## ube2na – Ube2n protein, Danio rerio

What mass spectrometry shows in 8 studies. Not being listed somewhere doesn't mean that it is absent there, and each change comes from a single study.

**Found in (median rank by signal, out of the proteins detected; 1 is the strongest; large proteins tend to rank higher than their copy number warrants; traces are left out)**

* larval trunk  #380 of 5700 (1 study)
* ventricle  #490 of 5000 (1 study)
* medulla oblongata  #170 of 580 (1 study)
* telencephalon  #190 of 700 (1 study)
* atrium  #530 of 5300 (1 study)
* endothelial cells  #360 of 2000 (1 study)
* eye  #340 of 1700 (2 studies, 290 to 390)
* tectum and habenula  #250 of 720 (1 study)
* heart  #480 of 1200 (1 study)
* embryo  #1900 of 3800 (1 study)